## Proteome of wild-type mouse Ba/F3 pro-B cells after IL3 restimulation [1-207 of 2903]

Ba/F3 is an IL3-dependent mouse pro-B-cell line that is widely used as a lymphoid background for studying leukaemia-linked mutations. The wild-type cells here served as controls for a panel of CRISPR-engineered ribosomal protein mutants. Cells were deprived of serum and IL3 for two hours and then briefly restimulated with IL3 before whole-cell lysis and label-free proteomics.

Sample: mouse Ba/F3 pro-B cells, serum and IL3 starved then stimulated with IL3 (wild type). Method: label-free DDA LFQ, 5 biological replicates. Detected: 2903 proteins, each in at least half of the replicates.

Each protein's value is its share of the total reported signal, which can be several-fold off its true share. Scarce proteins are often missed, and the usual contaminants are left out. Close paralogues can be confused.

| rank | symbol | protein name | share (%) | seen in |
| --- | --- | --- | --- | --- |
| 1 | Hsp90ab1 | Heat shock protein HSP 90-beta | 1.7 | 5/5 |
| 2 | Eef1a1 | Elongation factor 1-alpha 1 | 1.6 | 5/5 |
| 3 | Actb | Actin, cytoplasmic 1 | 1.5 | 5/5 |
| 4 | Hspa8 | Heat shock cognate 71 kDa protein | 1.4 | 5/5 |
| 5 | Gapdh | Glyceraldehyde-3-phosphate dehydrogenase | 1.3 | 5/5 |
| 6 | Eno1 | Alpha-enolase | 1 | 5/5 |
| 7 | Tubb4b | Tubulin beta-4B chain | 0.98 | 5/5 |
| 8 | H2bc4/H2bc18/H2bc9/… | Histone H2B type 1-C/E/G | 0.95 | 5/5 |
| 9 | Pkm | Pyruvate kinase PKM | 0.91 | 5/5 |
| 10 | Hist1h2ap/Hist1h2ao/Hist1h2an/… | Histone H2A type 1-P | 0.82 | 5/5 |
| 11 | H4c1 | Histone H4 | 0.78 | 5/5 |
| 12 | Tuba1b | Tubulin alpha-1B chain | 0.7 | 5/5 |
| 13 | Eef2 | Elongation factor 2 | 0.69 | 5/5 |
| 14 | Atp5f1b | ATP synthase F(1) complex catalytic subunit beta, mitochondrial | 0.65 | 5/5 |
| 15 | Ncl | Nucleolin | 0.63 | 5/5 |
| 16 | Cfl1 | Cofilin-1 | 0.61 | 5/5 |
| 17 | Myh9 | Myosin-9 | 0.59 | 5/5 |
| 18 | Hsp90aa1 | Heat shock protein HSP 90-alpha | 0.59 | 5/5 |
| 19 | Ldha | L-lactate dehydrogenase A chain | 0.57 | 5/5 |
| 20 | Aldoa | Fructose-bisphosphate aldolase A | 0.55 | 5/5 |
| 21 | Eef1g | Elongation factor 1-gamma | 0.54 | 5/5 |
| 22 | Ppia | Peptidyl-prolyl cis-trans isomerase A | 0.52 | 5/5 |
| 23 | Tln1 | Talin-1 | 0.51 | 5/5 |
| 24 | Fasn | Fatty acid synthase | 0.47 | 5/5 |
| 25 | Pgk1 | Phosphoglycerate kinase 1 | 0.45 | 5/5 |
| 26 | Atp5f1a | ATP synthase F(1) complex subunit alpha, mitochondrial | 0.44 | 5/5 |
| 27 | Eif4a1 | Eukaryotic initiation factor 4A-I | 0.44 | 5/5 |
| 28 | Rpsa | Small ribosomal subunit protein uS2 | 0.43 | 5/5 |
| 29 | Lcp1 | Plastin-2 | 0.43 | 5/5 |
| 30 | Pfn1 | Profilin-1 | 0.42 | 5/5 |
| 31 | Vcp | Transitional endoplasmic reticulum ATPase | 0.42 | 5/5 |
| 32 | Hnrnpu | Heterogeneous nuclear ribonucleoprotein U | 0.4 | 5/5 |
| 33 | Cltc | Clathrin heavy chain 1 | 0.39 | 5/5 |
| 34 | Rack1 | Small ribosomal subunit protein RACK1 | 0.38 | 5/5 |
| 35 | Tkt | Transketolase | 0.37 | 5/5 |
| 36 | Hnrnpk | Heterogeneous nuclear ribonucleoprotein K | 0.36 | 5/5 |
| 37 | Vim | Vimentin | 0.34 | 5/5 |
| 38 | Psat1 | Phosphoserine aminotransferase | 0.33 | 5/5 |
| 39 | Slc25a5 | ADP/ATP translocase 2 | 0.33 | 5/5 |
| 40 | Hspd1 | 60 kDa heat shock protein, mitochondrial | 0.33 | 5/5 |
| 41 | Rplp0 | Large ribosomal subunit protein uL10 | 0.31 | 5/5 |
| 42 | Tagln2 | Transgelin-2 | 0.31 | 5/5 |
| 43 | Mdh2 | Malate dehydrogenase, mitochondrial | 0.3 | 5/5 |
| 44 | H3c2 | Histone H3.2 | 0.3 | 5/5 |
| 45 | Ywhae | 14-3-3 protein epsilon | 0.29 | 5/5 |
| 46 | Pabpc1 | Polyadenylate-binding protein 1 | 0.29 | 5/5 |
| 47 | Pcbp1 | Poly(rC)-binding protein 1 | 0.29 | 5/5 |
| 48 | Ywhaz | 14-3-3 protein zeta/delta | 0.28 | 5/5 |
| 49 | Hspa5 | Endoplasmic reticulum chaperone BiP | 0.28 | 5/5 |
| 50 | Rpl4 | Large ribosomal subunit protein uL4 | 0.28 | 5/5 |
| 51 | Rps8 | Small ribosomal subunit protein eS8 | 0.28 | 5/5 |
| 52 | Rps7 | Small ribosomal subunit protein eS7 | 0.28 | 5/5 |
| 53 | Hnrnpa2b1 | Heterogeneous nuclear ribonucleoproteins A2/B1 | 0.28 | 5/5 |
| 54 | Rps3 | Small ribosomal subunit protein uS3 | 0.28 | 5/5 |
| 55 | Cct2 | T-complex protein 1 subunit beta | 0.27 | 5/5 |
| 56 | Pcna | Proliferating cell nuclear antigen | 0.27 | 5/5 |
| 57 | Phgdh | D-3-phosphoglycerate dehydrogenase | 0.27 | 5/5 |
| 58 | Calr | Calreticulin | 0.26 | 5/5 |
| 59 | Ptbp1 | Polypyrimidine tract-binding protein 1 | 0.26 | 5/5 |
| 60 | Eef1b | Elongation factor 1-beta | 0.26 | 5/5 |
| 61 | Tpi1 | Triosephosphate isomerase | 0.26 | 5/5 |
| 62 | Tcp1 | T-complex protein 1 subunit alpha | 0.26 | 5/5 |
| 63 | Lgals1 | Galectin-1 | 0.26 | 5/5 |
| 64 | Ddx5 | Probable ATP-dependent RNA helicase DDX5 | 0.26 | 5/5 |
| 65 | Rps27a/Ubb/Ubc | Ubiquitin-ribosomal protein eS31 fusion protein | 0.25 | 5/5 |
| 66 | Cct5 | T-complex protein 1 subunit epsilon | 0.25 | 5/5 |
| 67 | Hnrnpa1 | Heterogeneous nuclear ribonucleoprotein A1 | 0.25 | 5/5 |
| 68 | Cct7 | T-complex protein 1 subunit eta | 0.25 | 5/5 |
| 69 | Cct8 | T-complex protein 1 subunit theta | 0.25 | 5/5 |
| 70 | Atic | Bifunctional purine biosynthesis protein ATIC | 0.24 | 5/5 |
| 71 | Uba1 | Ubiquitin-like modifier-activating enzyme 1 | 0.24 | 5/5 |
| 72 | Eef1d | Elongation factor 1-delta | 0.24 | 5/5 |
| 73 | Pgam1 | Phosphoglycerate mutase 1 | 0.24 | 5/5 |
| 74 | Rplp2 | Large ribosomal subunit protein P2 | 0.24 | 5/5 |
| 75 | Pdia3 | Protein disulfide-isomerase A3 | 0.24 | 5/5 |
| 76 | Set | Protein SET | 0.23 | 5/5 |
| 77 | Rps2 | Small ribosomal subunit protein uS5 | 0.23 | 5/5 |
| 78 | Cct6a | T-complex protein 1 subunit zeta | 0.23 | 5/5 |
| 79 | Eif5a | Eukaryotic translation initiation factor 5A-1 | 0.23 | 5/5 |
| 80 | Rpl3 | Large ribosomal subunit protein uL3 | 0.23 | 5/5 |
| 81 | Rps4x | Small ribosomal subunit protein eS4 | 0.23 | 5/5 |
| 82 | Kpnb1 | Importin subunit beta-1 | 0.22 | 5/5 |
| 83 | Cct3 | T-complex protein 1 subunit gamma | 0.22 | 5/5 |
| 84 | Npm1 | Nucleophosmin | 0.22 | 5/5 |
| 85 | Ipo5 | Importin-5 | 0.22 | 5/5 |
| 86 | Flna | Filamin-A | 0.22 | 5/5 |
| 87 | Cad | Multifunctional protein CAD | 0.22 | 5/5 |
| 88 | Rps3a | Small ribosomal subunit protein eS1 | 0.21 | 5/5 |
| 89 | Mybbp1a | Myb-binding protein 1A | 0.21 | 5/5 |
| 90 | Ddx21 | Nucleolar RNA helicase 2 | 0.21 | 5/5 |
| 91 | Mif | Macrophage migration inhibitory factor | 0.21 | 5/5 |
| 92 | Tubb5 | Tubulin beta-5 chain | 0.21 | 5/5 |
| 93 | Shmt2 | Serine hydroxymethyltransferase, mitochondrial | 0.21 | 5/5 |
| 94 | Hspa9 | Stress-70 protein, mitochondrial | 0.2 | 5/5 |
| 95 | Ran | GTP-binding nuclear protein Ran | 0.2 | 5/5 |
| 96 | H1-2 | Histone H1.2 | 0.2 | 5/5 |
| 97 | Hspa4 | Heat shock 70 kDa protein 4 | 0.2 | 5/5 |
| 98 | Cct4 | T-complex protein 1 subunit delta | 0.19 | 5/5 |
| 99 | Rpl7a | Large ribosomal subunit protein eL8 | 0.19 | 5/5 |
| 100 | Hsp90b1 | Endoplasmin | 0.19 | 5/5 |
| 101 | Hnrnpl | Heterogeneous nuclear ribonucleoprotein L | 0.19 | 5/5 |
| 102 | Pa2g4 | Proliferation-associated protein 2G4 | 0.19 | 5/5 |
| 103 | Gdi2 | Rab GDP dissociation inhibitor beta | 0.19 | 5/5 |
| 104 | Rpl7 | Large ribosomal subunit protein uL30 | 0.19 | 5/5 |
| 105 | Prdx1 | Peroxiredoxin-1 | 0.18 | 5/5 |
| 106 | Rpl12 | Large ribosomal subunit protein uL11 | 0.18 | 5/5 |
| 107 | Gpi | Glucose-6-phosphate isomerase | 0.18 | 5/5 |
| 108 | Ahcy | Adenosylhomocysteinase | 0.18 | 5/5 |
| 109 | Hnrnpf | Heterogeneous nuclear ribonucleoprotein F | 0.17 | 5/5 |
| 110 | Rpl6 | Large ribosomal subunit protein eL6 | 0.17 | 5/5 |
| 111 | Gart | Trifunctional purine biosynthetic protein adenosine-3 | 0.17 | 5/5 |
| 112 | P4hb | Protein disulfide-isomerase | 0.17 | 5/5 |
| 113 | Rplp1 | Large ribosomal subunit protein P1 | 0.17 | 5/5 |
| 114 | Stip1 | Stress-induced-phosphoprotein 1 | 0.17 | 5/5 |
| 115 | Rpl9 | Large ribosomal subunit protein uL6 | 0.17 | 5/5 |
| 116 | Nme2 | Nucleoside diphosphate kinase B | 0.17 | 5/5 |
| 117 | Gm6793 | Heterogeneous nuclear ribonucleoprotein A3 | 0.16 | 5/5 |
| 118 | Nap1l1 | Nucleosome assembly protein 1-like 1 | 0.16 | 5/5 |
| 119 | Eif3a | Eukaryotic translation initiation factor 3 subunit A | 0.16 | 5/5 |
| 120 | Scin | Scinderin | 0.16 | 5/5 |
| 121 | Ddx39b | Spliceosome RNA helicase Ddx39b | 0.16 | 5/5 |
| 122 | Rps14 | Small ribosomal subunit protein uS11 | 0.15 | 5/5 |
| 123 | Arhgdia | Rho GDP-dissociation inhibitor 1 | 0.15 | 5/5 |
| 124 | Snd1 | Staphylococcal nuclease domain-containing protein 1 | 0.15 | 5/5 |
| 125 | Rps13 | Small ribosomal subunit protein uS15 | 0.15 | 5/5 |
| 126 | Calm3/Calm2/Calm1 | Calmodulin-3 | 0.15 | 5/5 |
| 127 | Rpl5 | Large ribosomal subunit protein uL18 | 0.15 | 5/5 |
| 128 | Eprs1 | Bifunctional glutamate/proline--tRNA ligase | 0.15 | 5/5 |
| 129 | Prpf19 | Pre-mRNA-processing factor 19 | 0.15 | 5/5 |
| 130 | Hmgb1 | High mobility group protein B1 | 0.15 | 5/5 |
| 131 | Dhx9 | ATP-dependent RNA helicase A | 0.14 | 5/5 |
| 132 | Ybx1 | Y-box-binding protein 1 | 0.14 | 5/5 |
| 133 | Got2 | Aspartate aminotransferase, mitochondrial | 0.14 | 5/5 |
| 134 | Phb1 | Prohibitin 1 | 0.14 | 5/5 |
| 135 | Hnrnpab | Heterogeneous nuclear ribonucleoprotein A/B | 0.14 | 5/5 |
| 136 | Aars1 | Alanine--tRNA ligase, cytoplasmic | 0.14 | 5/5 |
| 137 | Sf3b3 | Splicing factor 3B subunit 3 | 0.14 | 5/5 |
| 138 | Mthfd1 | C-1-tetrahydrofolate synthase, cytoplasmic | 0.14 | 5/5 |
| 139 | Pebp1 | Phosphatidylethanolamine-binding protein 1 | 0.14 | 5/5 |
| 140 | Dync1h1 | Cytoplasmic dynein 1 heavy chain 1 | 0.14 | 5/5 |
| 141 | Top2a | DNA topoisomerase 2-alpha | 0.14 | 5/5 |
| 142 | Aco2 | Aconitate hydratase, mitochondrial | 0.14 | 5/5 |
| 143 | Rps9 | Small ribosomal subunit protein uS4 | 0.14 | 5/5 |
| 144 | H1-1 | Histone H1.1 | 0.14 | 5/5 |
| 145 | Ywhag | 14-3-3 protein gamma | 0.13 | 5/5 |
| 146 | Plec | Plectin | 0.13 | 5/5 |
| 147 | Hnrnpm | Heterogeneous nuclear ribonucleoprotein M | 0.13 | 5/5 |
| 148 | Sfpq | Splicing factor, proline- and glutamine-rich | 0.13 | 5/5 |
| 149 | Impdh2 | Inosine-5'-monophosphate dehydrogenase 2 | 0.13 | 5/5 |
| 150 | Lmnb1 | Lamin-B1 | 0.13 | 5/5 |
| 151 | Hnrnpa0 | Heterogeneous nuclear ribonucleoprotein A0 | 0.13 | 5/5 |
| 152 | Paics | Bifunctional phosphoribosylaminoimidazole carboxylase/phosphoribosylaminoimidazole succinocarboxamide synthetase | 0.13 | 5/5 |
| 153 | Vdac1 | Non-selective voltage-gated ion channel VDAC1 | 0.13 | 5/5 |
| 154 | Cap1 | Adenylyl cyclase-associated protein 1 | 0.13 | 5/5 |
| 155 | Rcc2 | Protein RCC2 | 0.13 | 5/5 |
| 156 | Ddb1 | DNA damage-binding protein 1 | 0.13 | 5/5 |
| 157 | Vars1 | Valine--tRNA ligase | 0.13 | 5/5 |
| 158 | Btf3 | Transcription factor BTF3 | 0.13 | 5/5 |
| 159 | Ddx3x/D1Pas1 | ATP-dependent RNA helicase DDX3X | 0.13 | 5/5 |
| 160 | Arhgdib | Rho GDP-dissociation inhibitor 2 | 0.13 | 5/5 |
| 161 | Rpl18 | Large ribosomal subunit protein eL18 | 0.13 | 5/5 |
| 162 | Mthfd1l | Monofunctional C1-tetrahydrofolate synthase, mitochondrial | 0.13 | 5/5 |
| 163 | Snrnp200 | U5 small nuclear ribonucleoprotein 200 kDa helicase | 0.13 | 5/5 |
| 164 | Hnrnpc | Heterogeneous nuclear ribonucleoproteins C1/C2 | 0.12 | 5/5 |
| 165 | Prdx6 | Peroxiredoxin-6 | 0.12 | 5/5 |
| 166 | Msn | Moesin | 0.12 | 5/5 |
| 167 | Mcm3 | DNA replication licensing factor MCM3 | 0.12 | 5/5 |
| 168 | Pfas | Phosphoribosylformylglycinamidine synthase | 0.12 | 5/5 |
| 169 | Cse1l | Exportin-2 | 0.12 | 5/5 |
| 170 | Sptan1 | Spectrin alpha chain, non-erythrocytic 1 | 0.12 | 5/5 |
| 171 | Naca | Nascent polypeptide-associated complex subunit alpha, muscle-specific form | 0.12 | 5/5 |
| 172 | Rps11 | Small ribosomal subunit protein uS17 | 0.12 | 5/5 |
| 173 | Rpl10/Rpl10l | Large ribosomal subunit protein uL16 | 0.12 | 5/5 |
| 174 | Rps16 | Small ribosomal subunit protein uS9 | 0.12 | 5/5 |
| 175 | Ganab | Neutral alpha-glucosidase AB | 0.12 | 5/5 |
| 176 | Rpl23 | Large ribosomal subunit protein uL14 | 0.12 | 5/5 |
| 177 | Rps18 | Small ribosomal subunit protein uS13 | 0.12 | 5/5 |
| 178 | Hnrnph1 | Heterogeneous nuclear ribonucleoprotein H | 0.12 | 5/5 |
| 179 | Phb2 | Prohibitin-2 | 0.11 | 5/5 |
| 180 | Ppp2r1a | Serine/threonine-protein phosphatase 2A 65 kDa regulatory subunit A alpha isoform | 0.11 | 5/5 |
| 181 | Cand1 | Cullin-associated NEDD8-dissociated protein 1 | 0.11 | 5/5 |
| 182 | Actr3 | Actin-related protein 3 | 0.11 | 5/5 |
| 183 | Rpl17 | Large ribosomal subunit protein uL22 | 0.11 | 5/5 |
| 184 | Hmgb2 | High mobility group protein B2 | 0.11 | 5/5 |
| 185 | Aldh2 | Aldehyde dehydrogenase, mitochondrial | 0.11 | 5/5 |
| 186 | Serbp1 | SERPINE1 mRNA-binding protein 1 | 0.11 | 5/5 |
| 187 | Rpl30 | Large ribosomal subunit protein eL30 | 0.11 | 5/5 |
| 188 | Mcm6 | DNA replication licensing factor MCM6 | 0.11 | 5/5 |
| 189 | Rps19 | Small ribosomal subunit protein eS19 | 0.11 | 5/5 |
| 190 | Rpn1 | Dolichyl-diphosphooligosaccharide--protein glycosyltransferase subunit 1 | 0.11 | 5/5 |
| 191 | Rps25 | Small ribosomal subunit protein eS25 | 0.11 | 5/5 |
| 192 | Fkbp4 | Peptidyl-prolyl cis-trans isomerase FKBP4 | 0.11 | 5/5 |
| 193 | Rpl8 | Large ribosomal subunit protein uL2 | 0.11 | 5/5 |
| 194 | Rpl11 | Large ribosomal subunit protein uL5 | 0.11 | 5/5 |
| 195 | Rrm1 | Ribonucleoside-diphosphate reductase large subunit | 0.11 | 5/5 |
| 196 | Kpna2 | Importin subunit alpha-1 | 0.11 | 5/5 |
| 197 | Actbl2 | Beta-actin-like protein 2 | 0.11 | 4/5 |
| 198 | Mcm7 | DNA replication licensing factor MCM7 | 0.11 | 5/5 |
| 199 | Flnb | Filamin-B | 0.11 | 5/5 |
| 200 | Ipo7 | Importin-7 | 0.11 | 5/5 |
| 201 | Rps12 | Small ribosomal subunit protein eS12 | 0.11 | 5/5 |
| 202 | Trim28 | Transcription intermediary factor 1-beta | 0.11 | 5/5 |
| 203 | Pcbp2 | Poly(rC)-binding protein 2 | 0.11 | 5/5 |
| 204 | Prpf8 | Pre-mRNA-processing-splicing factor 8 | 0.11 | 5/5 |
| 205 | Sptbn1 | Spectrin beta chain, non-erythrocytic 1 | 0.1 | 5/5 |
| 206 | Rps23 | Small ribosomal subunit protein uS12 | 0.1 | 5/5 |
| 207 | Coro1a | Coronin-1A | 0.1 | 5/5 |

Chaperones (HSP90, HSC70), translation elongation factors, actin, tubulins, glycolytic enzymes and core histones make up the most abundant proteins, as expected for a proliferating cell line. The leukocyte actin-bundling protein plastin-2 (Lcp1) ranks among them, consistent with the haematopoietic origin. Values are each protein's share of the total protein signal, not absolute amounts.